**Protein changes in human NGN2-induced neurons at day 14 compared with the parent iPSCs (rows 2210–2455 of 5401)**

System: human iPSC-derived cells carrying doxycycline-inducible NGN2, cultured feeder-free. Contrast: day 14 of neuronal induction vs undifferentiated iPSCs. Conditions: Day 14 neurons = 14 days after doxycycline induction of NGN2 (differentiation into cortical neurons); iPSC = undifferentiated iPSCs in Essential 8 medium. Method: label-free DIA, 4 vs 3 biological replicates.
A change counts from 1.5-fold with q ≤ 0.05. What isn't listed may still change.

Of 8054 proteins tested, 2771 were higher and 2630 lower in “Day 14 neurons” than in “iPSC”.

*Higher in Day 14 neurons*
* PRKACA, cAMP-dependent protein kinase catalytic subunit alpha — 3.7×, 4/4 agree
* PRDX5, Peroxiredoxin-5, mitochondrial — 3.7×, 4/4 agree
* TUBB4B, Tubulin beta-4B chain — 3.7×, 4/4 agree
* PYGM, Glycogen phosphorylase, muscle form — 3.7×, 4/4 agree
* TMEM132A, Transmembrane protein 132A — 3.7×, 4/4 agree
* POTEI, POTE ankyrin domain family member I — 3.7×, 4/4 agree
* PDIA5, Protein disulfide-isomerase A5 — 3.6×, 4/4 agree
* SLC30A9, Proton-coupled zinc antiporter SLC30A9, mitochondrial — 3.6×, 4/4 agree
* DGKE, Diacylglycerol kinase epsilon — 3.6×, 4/4 agree
* BCL2L11, Bcl-2-like protein 11 — 3.6×, 4/4 agree
* ELMO2, Engulfment and cell motility protein 2 — 3.6×, 4/4 agree
* KIDINS220, Kinase D-interacting substrate of 220 kDa — 3.6×, 4/4 agree
* ATP6V1H, V-type proton ATPase subunit H — 3.6×, 4/4 agree
* UVRAG, UV radiation resistance-associated gene protein — 3.6×, 4/4 agree
* PPIP5K2, Inositol hexakisphosphate and diphosphoinositol-pentakisphosphate kinase 2 — 3.6×, 4/4 agree
* RHBDD2, Rhomboid domain-containing protein 2 — 3.6×, 4/4 agree
* HS6ST1, Heparan-sulfate 6-O-sulfotransferase 1 — 3.6×, 4/4 agree
* CLASP2, CLIP-associating protein 2 — 3.6×, 4/4 agree
* DDHD1, Phospholipase DDHD1 — 3.6×, 4/4 agree
* ARPIN, Arpin — 3.6×, 4/4 agree
* SNX13, Sorting nexin-13 — 3.6×, 4/4 agree
* ARMCX3, Armadillo repeat-containing X-linked protein 3 — 3.6×, 4/4 agree
* PREX1, Phosphatidylinositol 3,4,5-trisphosphate-dependent Rac exchanger 1 protein — 3.6×, 4/4 agree
* HMGCL, Hydroxymethylglutaryl-CoA lyase, mitochondrial — 3.6×, 4/4 agree
* IGSF9B, Protein turtle homolog B — 3.6×, 4/4 agree
* GNB1, Guanine nucleotide-binding protein G(I)/G(S)/G(T) subunit beta-1 — 3.6×, 4/4 agree
* GRAMD4, GRAM domain-containing protein 4 — 3.6×, 4/4 agree
* BIN1, Myc box-dependent-interacting protein 1 — 3.6×, 4/4 agree
* WIPI2, WD repeat domain phosphoinositide-interacting protein 2 — 3.6×, 4/4 agree
* MARK4, MAP/microtubule affinity-regulating kinase 4 — 3.5×, 4/4 agree
* NMNAT1, Nicotinamide/nicotinic acid mononucleotide adenylyltransferase 1 — 3.5×, 4/4 agree
* ZNF768, Zinc finger protein 768 — 3.5×, 4/4 agree
* SRSF12, Serine/arginine-rich splicing factor 12 — 3.5×, 3/3 agree
* CAMSAP2, Calmodulin-regulated spectrin-associated protein 2 — 3.5×, 4/4 agree
* SLC25A4, ADP/ATP translocase 1 — 3.5×, 4/4 agree
* ARVCF, Splicing regulator ARVCF — 3.5×, 4/4 agree
* NADK2, NAD kinase 2, mitochondrial — 3.5×, 4/4 agree
* FNIP2, Folliculin-interacting protein 2 — 3.5×, 4/4 agree
* PPP1R16A, Protein phosphatase 1 regulatory subunit 16A — 3.5×, 4/4 agree
* TMED8, Protein TMED8 — 3.5×, 4/4 agree
* DYNLT1, Dynein light chain Tctex-type 1 — 3.5×, 4/4 agree
* TMEM186, Transmembrane protein 186 — 3.5×, 2/2 agree
* MBOAT2, Membrane-bound glycerophospholipid O-acyltransferase 2 — 3.5×, 4/4 agree
* PTPRD, Receptor-type tyrosine-protein phosphatase delta — 3.5×, 4/4 agree
* OSBPL6, Oxysterol-binding protein-related protein 6 — 3.5×, 4/4 agree
* PCDHGB6, Protocadherin gamma-B6 — 3.5×, 4/4 agree
* HINT2, Adenosine 5'-monophosphoramidase HINT2 — 3.5×, 4/4 agree
* BAG1, BAG family molecular chaperone regulator 1 — 3.5×, 4/4 agree
* SLC22A23, Solute carrier family 22 member 23 — 3.5×, 4/4 agree
* SGTB, Small glutamine-rich tetratricopeptide repeat-containing protein beta — 3.5×, 4/4 agree
* PTS, 6-pyruvoyl tetrahydrobiopterin synthase — 3.5×, 4/4 agree
* ABHD16A, Phosphatidylserine lipase ABHD16A — 3.5×, 4/4 agree
* RAP1GDS1, Rap1 GTPase-GDP dissociation stimulator 1 — 3.5×, 4/4 agree
* GALK1, Galactokinase — 3.5×, 4/4 agree
* GNG7, Guanine nucleotide-binding protein G(I)/G(S)/G(O) subunit gamma-7 — 3.5×, 4/4 agree
* TGFBRAP1, Transforming growth factor-beta receptor-associated protein 1 — 3.5×, 4/4 agree
* GNA11, Guanine nucleotide-binding protein subunit alpha-11 — 3.5×, 4/4 agree
* MCCC1, Methylcrotonoyl-CoA carboxylase subunit alpha, mitochondrial — 3.5×, 4/4 agree
* ITGA7, Integrin alpha-7 — 3.5×, 4/4 agree
* HSD17B8, (3R)-3-hydroxyacyl-CoA dehydrogenase — 3.5×, 4/4 agree
* MAPDA, N6-Methyl-AMP deaminase — 3.5×, 4/4 agree
* RIMS2, Regulating synaptic membrane exocytosis protein 2 — 3.5×, 4/4 agree
* CARMIL2, Capping protein, Arp2/3 and myosin-I linker protein 2 — 3.4×, 4/4 agree
* VPS26B, Vacuolar protein sorting-associated protein 26B — 3.4×, 4/4 agree
* ARL8B, ADP-ribosylation factor-like protein 8B — 3.4×, 4/4 agree
* UAP1L1, UDP-N-acetylhexosamine pyrophosphorylase-like protein 1 — 3.4×, 4/4 agree
* DIP2B, Disco-interacting protein 2 homolog B — 3.4×, 4/4 agree
* IGLON5, IgLON family member 5 — 3.4×, 4/4 agree
* ETFRF1, Electron transfer flavoprotein regulatory factor 1 — 3.4×, 4/4 agree
* MACROH2A2, Core histone macro-H2A.2 — 3.4×, 4/4 agree
* GNAS, Guanine nucleotide-binding protein G(s) subunit alpha isoforms XLas — 3.4×, 4/4 agree
* CTBP1, C-terminal-binding protein 1 — 3.4×, 4/4 agree
* FAM219A, Protein FAM219A — 3.4×, 4/4 agree
* ACSF3, Malonate--CoA ligase ACSF3, mitochondrial — 3.4×, 4/4 agree
* PRKAA1, 5'-AMP-activated protein kinase catalytic subunit alpha-1 — 3.4×, 4/4 agree
* ATP6V0C, V-type proton ATPase 16 kDa proteolipid subunit c — 3.4×, 4/4 agree
* CRABP2, Cellular retinoic acid-binding protein 2 — 3.4×, 4/4 agree
* ENPP4, Bis(5'-adenosyl)-triphosphatase ENPP4 — 3.4×, 4/4 agree
* FBXL15, F-box/LRR-repeat protein 15 — 3.4×, 4/4 agree
* WDR13, WD repeat-containing protein 13 — 3.4×, 4/4 agree
* ATP6V1B2, V-type proton ATPase subunit B, brain isoform — 3.4×, 4/4 agree
* ARHGAP39, Rho GTPase-activating protein 39 — 3.4×, 4/4 agree
* ATG2B, Autophagy-related protein 2 homolog B — 3.4×, 4/4 agree
* B3GLCT, Beta-1,3-glucosyltransferase — 3.4×, 4/4 agree
* TRAPPC9, Trafficking protein particle complex subunit 9 — 3.4×, 4/4 agree
* YWHAG, 14-3-3 protein gamma — 3.4×, 4/4 agree
* SDR39U1, Epimerase family protein SDR39U1 — 3.4×, 4/4 agree
* ACTR1A, Alpha-centractin — 3.4×, 4/4 agree
* PRKRA, Interferon-inducible double-stranded RNA-dependent protein kinase activator A — 3.4×, 4/4 agree
* SOS1, Son of sevenless homolog 1 — 3.4×, 4/4 agree
* STK38, Serine/threonine-protein kinase 38 — 3.4×, 4/4 agree
* USP12, Ubiquitin carboxyl-terminal hydrolase 12 — 3.4×, 4/4 agree
* SLC25A25, Mitochondrial adenyl nucleotide antiporter SLC25A25 — 3.4×, 4/4 agree
* GNE, Bifunctional UDP-N-acetylglucosamine 2-epimerase/N-acetylmannosamine kinase — 3.3×, 4/4 agree
* LIFR, Leukemia inhibitory factor receptor — 3.3×, 4/4 agree
* PRXL2A, Peroxiredoxin-like 2A — 3.3×, 4/4 agree
* GET1, Guided entry of tail-anchored proteins factor 1 — 3.3×, 4/4 agree
* CDC42BPA, Serine/threonine-protein kinase MRCK alpha — 3.3×, 4/4 agree
* MICAL3, [F-actin]-monooxygenase MICAL3 — 3.3×, 4/4 agree
* ARHGAP35, Rho GTPase-activating protein 35 — 3.3×, 4/4 agree
* GLB1, Beta-galactosidase — 3.3×, 4/4 agree
* GPHN, Gephyrin — 3.3×, 4/4 agree
* SPRYD7, SPRY domain-containing protein 7 — 3.3×, 4/4 agree
* SH3GLB2, Endophilin-B2 — 3.3×, 4/4 agree
* RAB30, Ras-related protein Rab-30 — 3.3×, 4/4 agree
* SLC25A22, Mitochondrial glutamate carrier 1 — 3.3×, 4/4 agree
* DYRK1B, Dual specificity tyrosine-phosphorylation-regulated kinase 1B — 3.3×, 4/4 agree
* SHOC2, Leucine-rich repeat protein SHOC-2 — 3.3×, 4/4 agree
* CNGA3, Cyclic nucleotide-gated channel alpha-3 — 3.3×, 4/4 agree
* SLC30A7, Zinc transporter 7 — 3.3×, 4/4 agree
* PTP4A3, Protein tyrosine phosphatase type IVA 3 — 3.3×, 4/4 agree
* ACTR1B, Beta-centractin — 3.3×, 4/4 agree
* PAFAH1B1, Platelet-activating factor acetylhydrolase IB subunit beta — 3.3×, 4/4 agree
* EXOC8, Exocyst complex component 8 — 3.3×, 4/4 agree
* PANK4, 4'-phosphopantetheine phosphatase — 3.3×, 4/4 agree
* MAP2K4, Dual specificity mitogen-activated protein kinase kinase 4 — 3.3×, 4/4 agree
* HELZ2, 3'-5' exoribonuclease HELZ2 — 3.3×, 4/4 agree
* PRKAA2, 5'-AMP-activated protein kinase catalytic subunit alpha-2 — 3.3×, 4/4 agree
* MOB2, MOB kinase activator 2 — 3.3×, 4/4 agree
* MPND, MPN domain-containing protein — 3.3×, 4/4 agree
* DCTN3, Dynactin subunit 3 — 3.3×, 4/4 agree
* ACADS, Short-chain specific acyl-CoA dehydrogenase, mitochondrial — 3.2×, 4/4 agree
* CEP170, Centrosomal protein of 170 kDa — 3.2×, 4/4 agree

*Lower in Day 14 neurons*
* OGFOD1, Prolyl 3-hydroxylase OGFOD1 — 2.9×, 4/4 agree
* IRF2, Interferon regulatory factor 2 — 2.9×, 3/3 agree
* RPL12, Large ribosomal subunit protein uL11 — 2.9×, 4/4 agree
* SFSWAP, Splicing factor, suppressor of white-apricot homolog — 2.9×, 4/4 agree
* RRS1, Ribosome biogenesis regulatory protein homolog — 2.9×, 4/4 agree
* PKNOX1, Homeobox protein PKNOX1 — 2.9×, 4/4 agree
* CDC40, Pre-mRNA-processing factor 17 — 2.9×, 4/4 agree
* CWF19L2, CWF19-like protein 2 — 2.9×, 4/4 agree
* TYSND1, Peroxisomal leader peptide-processing protease — 2.9×, 4/4 agree
* GEMIN6, Gem-associated protein 6 — 2.9×, 4/4 agree
* POLD3, DNA polymerase delta subunit 3 — 2.9×, 4/4 agree
* RBM17, Splicing factor 45 — 2.9×, 4/4 agree
* RBPJ, Recombining binding protein suppressor of hairless — 2.9×, 4/4 agree
* TAF4, Transcription initiation factor TFIID subunit 4 — 2.9×, 4/4 agree
* UTP25, U3 small nucleolar RNA-associated protein 25 homolog — 2.9×, 4/4 agree
* NAP1L1, Nucleosome assembly protein 1-like 1 — 2.9×, 4/4 agree
* TAF1B, TATA box-binding protein-associated factor RNA polymerase I subunit B — 2.9×, 4/4 agree
* GJC1, Gap junction gamma-1 protein — 2.9×, 2/2 agree
* HAUS1, HAUS augmin-like complex subunit 1 — 2.9×, 4/4 agree
* NFYC, Nuclear transcription factor Y subunit gamma — 2.9×, 4/4 agree
* DDX56, Probable ATP-dependent RNA helicase DDX56 — 2.9×, 4/4 agree
* SUMO1, Small ubiquitin-related modifier 1 — 2.9×, 4/4 agree
* PSIP1, PC4 and SFRS1-interacting protein — 2.9×, 4/4 agree
* PIAS2, E3 SUMO-protein ligase PIAS2 — 2.9×, 4/4 agree
* TRIP13, Pachytene checkpoint protein 2 homolog — 2.9×, 4/4 agree
* RPL23A, Large ribosomal subunit protein uL23 — 2.9×, 4/4 agree
* GOLGA5, Golgin subfamily A member 5 — 2.9×, 4/4 agree
* RPL5, Large ribosomal subunit protein uL18 — 2.9×, 4/4 agree
* MTARC1, Mitochondrial amidoxime-reducing component 1 — 2.9×, 4/4 agree
* PLPP3, Phospholipid phosphatase 3 — 2.9×, 4/4 agree
* SPTLC1, Serine palmitoyltransferase 1 — 2.9×, 4/4 agree
* GPATCH4, G patch domain-containing protein 4 — 2.9×, 2/2 agree
* AGMAT, Guanidino acid hydrolase, mitochondrial — 2.9×, 4/4 agree
* TXNL4A, Thioredoxin-like protein 4A — 2.9×, 4/4 agree
* EIF4B, Eukaryotic translation initiation factor 4B — 2.9×, 4/4 agree
* PPIC, Peptidyl-prolyl cis-trans isomerase C — 2.9×, 4/4 agree
* UROD, Uroporphyrinogen decarboxylase — 2.9×, 4/4 agree
* PLEKHA7, Pleckstrin homology domain-containing family A member 7 — 2.9×, 4/4 agree
* CTSC, Dipeptidyl peptidase 1 — 2.9×, 4/4 agree
* CWC27, Spliceosome-associated protein CWC27 homolog — 2.9×, 4/4 agree
* PIK3C2A, Phosphatidylinositol 4-phosphate 3-kinase C2 domain-containing subunit alpha — 2.9×, 4/4 agree
* ZNF511, Zinc finger protein 511 — 2.9×, 4/4 agree
* MRI1, Methylthioribose-1-phosphate isomerase — 2.8×, 4/4 agree
* EXOSC2, Exosome complex component RRP4 — 2.8×, 4/4 agree
* PES1, Pescadillo homolog — 2.8×, 4/4 agree
* ZBTB9, Zinc finger and BTB domain-containing protein 9 — 2.8×, 3/3 agree
* CEP44, Centrosomal protein of 44 kDa — 2.8×, 4/4 agree
* RFC1, Replication factor C subunit 1 — 2.8×, 4/4 agree
* KATNA1, Katanin p60 ATPase-containing subunit A1 — 2.8×, 4/4 agree
* ARK2N, Protein ARK2N — 2.8×, 3/3 agree
* RAVER1, Ribonucleoprotein PTB-binding 1 — 2.8×, 4/4 agree
* EEF1AKMT4, EEF1A lysine methyltransferase 4 — 2.8×, 4/4 agree
* PPWD1, Peptidylprolyl isomerase domain and WD repeat-containing protein 1 — 2.8×, 4/4 agree
* HACL1, 2-hydroxyacyl-CoA lyase 1 — 2.8×, 4/4 agree
* UBE2H, Ubiquitin-conjugating enzyme E2 H — 2.8×, 4/4 agree
* SALL1, Sal-like protein 1 — 2.8×, 4/4 agree
* DNAJB14, DnaJ homolog subfamily B member 14 — 2.8×, 4/4 agree
* CCDC12, Coiled-coil domain-containing protein 12 — 2.8×, 4/4 agree
* TNRC6A, Trinucleotide repeat-containing gene 6A protein — 2.8×, 2/2 agree
* DDX42, ATP-dependent RNA helicase DDX42 — 2.8×, 4/4 agree
* EYA3, Protein phosphatase EYA3 — 2.8×, 4/4 agree
* NAT8L, N-acetylaspartate synthetase — 2.8×, 4/4 agree
* RRP1B, Ribosomal RNA processing protein 1 homolog B — 2.8×, 4/4 agree
* SZRD1, SUZ RNA-binding domain-containing — 2.8×, 4/4 agree
* MTA3, Metastasis-associated protein MTA3 — 2.8×, 4/4 agree
* DAZAP1, DAZ-associated protein 1 — 2.8×, 4/4 agree
* PIR, Pirin — 2.8×, 4/4 agree
* RPSA, Small ribosomal subunit protein uS2 — 2.8×, 4/4 agree
* IRF3, Interferon regulatory factor 3 — 2.8×, 4/4 agree
* BPTF, Nucleosome-remodeling factor subunit BPTF — 2.8×, 4/4 agree
* CEP76, Centrosomal protein of 76 kDa — 2.8×, 2/2 agree
* RPSA2, Small ribosomal subunit protein uS2B — 2.8×, 4/4 agree
* GOLPH3L, Golgi phosphoprotein 3-like — 2.8×, 4/4 agree
* EXOSC6, Exosome complex component MTR3 — 2.8×, 4/4 agree
* NSMAF, Protein FAN — 2.8×, 4/4 agree
* EIF3M, Eukaryotic translation initiation factor 3 subunit M — 2.8×, 4/4 agree
* UTP18, U3 small nucleolar RNA-associated protein 18 homolog — 2.8×, 4/4 agree
* FDX1, Adrenodoxin, mitochondrial — 2.8×, 4/4 agree
* RAD21, Double-strand-break repair protein rad21 homolog — 2.8×, 4/4 agree
* DIDO1, Death-inducer obliterator 1 — 2.8×, 4/4 agree
* OAT, Ornithine aminotransferase, mitochondrial — 2.8×, 4/4 agree
* GRWD1, Glutamate-rich WD repeat-containing protein 1 — 2.8×, 4/4 agree
* LRIF1, Ligand-dependent nuclear receptor-interacting factor 1 — 2.8×, 4/4 agree
* RIGI, Antiviral innate immune response receptor RIG-I — 2.8×, 4/4 agree
* CDK2, Cyclin-dependent kinase 2 — 2.8×, 4/4 agree
* ADAT2, tRNA-specific adenosine deaminase 2 — 2.8×, 4/4 agree
* TRIM44, Tripartite motif-containing protein 44 — 2.8×, 2/2 agree
* HAT1, Histone acetyltransferase type B catalytic subunit — 2.8×, 4/4 agree
* NOPCHAP1, NOP protein chaperone 1 — 2.8×, 2/2 agree
* HNRNPAB, Heterogeneous nuclear ribonucleoprotein A/B — 2.8×, 4/4 agree
* UGP2, UTP--glucose-1-phosphate uridylyltransferase — 2.8×, 4/4 agree
* POLD2, DNA polymerase delta subunit 2 — 2.8×, 4/4 agree
* ASF1B, Histone chaperone ASF1B — 2.8×, 4/4 agree
* TAF6, Transcription initiation factor TFIID subunit 6 — 2.8×, 4/4 agree
* RCC1, Regulator of chromosome condensation — 2.8×, 4/4 agree
* FAM98A, Protein FAM98A — 2.8×, 4/4 agree
* ERAL1, GTPase Era, mitochondrial — 2.8×, 4/4 agree
* TGS1, Trimethylguanosine synthase — 2.8×, 4/4 agree
* GGA2, ADP-ribosylation factor-binding protein GGA2 — 2.8×, 4/4 agree
* TDP2, Tyrosyl-DNA phosphodiesterase 2 — 2.8×, 4/4 agree
* FNBP4, Formin-binding protein 4 — 2.8×, 4/4 agree
* EIF1, Eukaryotic translation initiation factor 1 — 2.8×, 4/4 agree
* CUTC, Copper homeostasis protein cutC homolog — 2.8×, 4/4 agree
* POLR2E, DNA-directed RNA polymerases I, II, and III subunit RPABC1 — 2.8×, 4/4 agree
* TXNDC5, Thioredoxin domain-containing protein 5 — 2.8×, 4/4 agree
* POU5F1, POU domain, class 5, transcription factor 1 — 2.7×, 4/4 agree
* RHPN2, Rhophilin-2 — 2.7×, 4/4 agree
* TIMM17A, Mitochondrial import inner membrane translocase subunit Tim17-A — 2.7×, 3/3 agree
* POLR2I, DNA-directed RNA polymerase II subunit RPB9 — 2.7×, 4/4 agree
* IQGAP2, Ras GTPase-activating-like protein IQGAP2 — 2.7×, 4/4 agree
* ANXA3, Annexin A3 — 2.7×, 4/4 agree
* RRP9, U3 small nucleolar RNA-interacting protein 2 — 2.7×, 4/4 agree
* FANCG, Fanconi anemia group G protein — 2.7×, 2/2 agree
* DIAPH1, Protein diaphanous homolog 1 — 2.7×, 4/4 agree
* TOPBP1, DNA topoisomerase 2-binding protein 1 — 2.7×, 4/4 agree
* SPATS2L, SPATS2-like protein — 2.7×, 4/4 agree
* CBR1, Carbonyl reductase [NADPH] 1 — 2.7×, 4/4 agree
* IPO11, Importin-11 — 2.7×, 4/4 agree
* FKBP10, Peptidyl-prolyl cis-trans isomerase FKBP10 — 2.7×, 4/4 agree
* CACTIN, Splicing factor Cactin — 2.7×, 4/4 agree
* USF1, Upstream stimulatory factor 1 — 2.7×, 4/4 agree
* TRAF4, TNF receptor-associated factor 4 — 2.7×, 4/4 agree
* ABRACL, Costars family protein ABRACL — 2.7×, 4/4 agree